== SYP1, Suppressor of yeast profilin deletion in Saccharomyces cerevisiae ==

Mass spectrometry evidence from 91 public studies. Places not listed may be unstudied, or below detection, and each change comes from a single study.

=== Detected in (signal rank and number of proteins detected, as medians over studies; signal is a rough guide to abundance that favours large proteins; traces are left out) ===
  meiotic cells	no. 790 of 2600 (1 study)
  colonies	no. 810 of 2500 (1 study)
  cultured cells	no. 900 of 3000 (78 studies, middle half 720 to 1100)

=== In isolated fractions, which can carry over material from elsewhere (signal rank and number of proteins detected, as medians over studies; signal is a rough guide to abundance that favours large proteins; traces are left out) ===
  cultured cells, ER membranes, Rtn1 immunoisolation	no. 80 of 1600 (1 study)
  cultured cells, crude membranes	no. 270 of 3500 (1 study)
  cultured cells, vacuoles	no. 180 of 1200 (2 studies, 180 to 190)
  cultured cells, carbonate-washed membranes	no. 540 of 2900 (1 study)
  cultured cells, insoluble fraction	no. 640 of 3000 (2 studies, 590 to 680)
  cultured cells, 78,000 g pellet	no. 610 of 2800 (1 study)
  cultured cells, mitochondria	no. 760 of 4100 (1 study)
  cultured cells, soluble fraction	no. 790 of 2700 (1 study)
  cultured cells, 24,000 g pellet	no. 940 of 3400 (1 study)
  cultured cells, 12,000 g pellet	no. 1100 of 3600 (1 study)

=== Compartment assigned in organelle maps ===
  actin-associated (UniProt gives bud neck)	yeast cells
  actin cytoskeleton (UniProt gives bud neck)	yeast cells

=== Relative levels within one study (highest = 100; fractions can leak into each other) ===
  fractions of cultured cells: ER membranes, Rtn1 immunoisolation 100, crude membranes 19, whole 12, carbonate-washed membranes 12
  fractions of cultured cells: 30 kDa filter retentate 100, 50 kDa filter retentate 53, 100 kDa filter retentate 34
  fractions of cultured cells: 78,000 g pellet 100, 24,000 g pellet 69, 12,000 g pellet 64, 6,000 g pellet 52, down to 3,000 g pellet 37

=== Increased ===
  heat stress (39 C) vs unstressed, supernatant fraction [high-speed sedimentation fractions of cross-linked lysate of Saccharomyces cerevisiae cells expressing Myc-tagged Tpk3]: 1.6× (n=3)
  ethanol vs glucose as carbon source, wild type [Saccharomyces cerevisiae cells]: 1.6× (n=4)

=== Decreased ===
  Hsf1 depletion with Msn2/Msn4 deletion vs wild type, at 37 °C for 60 min [Saccharomyces cerevisiae cells]: 1.5× (n=3)
  2 h recovery vs YPE growth, wild type [Saccharomyces cerevisiae cells]: 1.5× (n=3)

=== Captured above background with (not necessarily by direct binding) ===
  eGFP-Atg8 pull-down (wild-type Ede1) vs untagged control [anti-GFP pull-downs from rapamycin-treated Saccharomyces cerevisiae cells]: 5.9× (n=4)
  eGFP-Atg8 pull-down vs untagged control [anti-GFP pull-downs from rapamycin-treated Saccharomyces cerevisiae cells]: 2.1× (n=4)
  Dhh1-TAP pull-down vs total extract [TAP-tag purifications from Saccharomyces cerevisiae cells vs total protein extract of Saccharomyces cerevisiae cells]: quantified only in Dhh1 pull-down (n=3)
  Taf2-Flag pull-down vs untagged strain [anti-FLAG pull-downs from Saccharomyces cerevisiae cells]: 2.5× (n=3)
  His-Hsc82 pull-down vs untagged strain pull-down [cobalt-affinity pull-downs from UV-irradiated Saccharomyces cerevisiae W303 cells]: 3.7× (n=3)

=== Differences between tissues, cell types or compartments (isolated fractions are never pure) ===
  pellet vs supernatant fraction, unstressed [high-speed sedimentation fractions of cross-linked lysate of Saccharomyces cerevisiae cells expressing Myc-tagged Tpk3]: 4.3× higher (n=3)

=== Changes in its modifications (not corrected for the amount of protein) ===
  S245 phosphorylation (P25623): heat shock vs exponential growth, both untreated [Saccharomyces cerevisiae cells grown in SD medium]: quantified only in heat shock untreated (n=3)
  S264 and/or S267 phosphorylation (P25623): starvation vs exponential growth [Saccharomyces cerevisiae BY4741 cells]: 4.6× lower (n=2)
  S308 phosphorylation (P25623): nitrogen starvation vs exponential growth, wild type [Saccharomyces cerevisiae wild-type cells grown in synthetic dextrose complete medium]: 1.8× higher (n=6)
  S308 phosphorylation (P25623): starvation vs exponential growth [Saccharomyces cerevisiae BY4741 cells]: 2.7× lower (n=2)
  S311 phosphorylation (P25623): rapamycin for 1 h vs untreated, in npr1 deletion cells [Saccharomyces cerevisiae cells grown in synthetic dextrose complete medium]: 1.6× higher (n=3)
  S311 phosphorylation (P25623): nitrogen starvation vs exponential growth, wild type [Saccharomyces cerevisiae wild-type cells grown in synthetic dextrose complete medium]: 2.4× higher (n=6)
  S331 phosphorylation (P25623): nitrogen starvation vs exponential growth, wild type [Saccharomyces cerevisiae wild-type cells grown in synthetic dextrose complete medium]: 2.3× lower (n=6)
  S385 phosphorylation (P25623): rim15 deletion vs wild type, both treated with rapamycin for 1 h [Saccharomyces cerevisiae cells grown in synthetic dextrose complete medium]: 3.2× lower (n=3)
  S390 phosphorylation (P25623): 8 days of starvation vs exponential growth, both untreated [Saccharomyces cerevisiae cells grown in SD medium]: 2.2× higher (n=3)
  S390 phosphorylation (P25623): nitrogen starvation vs exponential growth, wild type [Saccharomyces cerevisiae wild-type cells grown in synthetic dextrose complete medium]: 1.6× lower (n=6)
  S390 phosphorylation (P25623): starvation vs exponential growth [Saccharomyces cerevisiae BY4741 cells]: 4.8× higher (n=2)
  S401 phosphorylation (P25623): nitrogen starvation vs exponential growth, wild type [Saccharomyces cerevisiae wild-type cells grown in synthetic dextrose complete medium]: 2.3× lower (n=6)
  S405 phosphorylation (P25623): 8 days of starvation vs exponential growth, both untreated [Saccharomyces cerevisiae cells grown in SD medium]: quantified only in exponential untreated (n=3)
  S405 phosphorylation (P25623): heat shock vs exponential growth, both untreated [Saccharomyces cerevisiae cells grown in SD medium]: 3.6× lower (n=3)
  S496 phosphorylation (P25623): starvation vs exponential growth [Saccharomyces cerevisiae BY4741 cells]: 9× lower (n=2)
  S500 phosphorylation (P25623): starvation vs exponential growth [Saccharomyces cerevisiae BY4741 cells]: 7.1× lower (n=2)
  T375 phosphorylation (P25623): 8 days of starvation vs exponential growth, both untreated [Saccharomyces cerevisiae cells grown in SD medium]: 23× higher (n=3)
  T388 phosphorylation (P25623): starvation vs exponential growth [Saccharomyces cerevisiae BY4741 cells]: 2.9× higher (n=2)
  T416 phosphorylation (P25623): 8 days of starvation vs exponential growth, both untreated [Saccharomyces cerevisiae cells grown in SD medium]: 15× higher (n=3)
  T862 phosphorylation (P25623): nitrogen starvation vs exponential growth, wild type [Saccharomyces cerevisiae wild-type cells grown in synthetic dextrose complete medium]: 5× lower (n=6)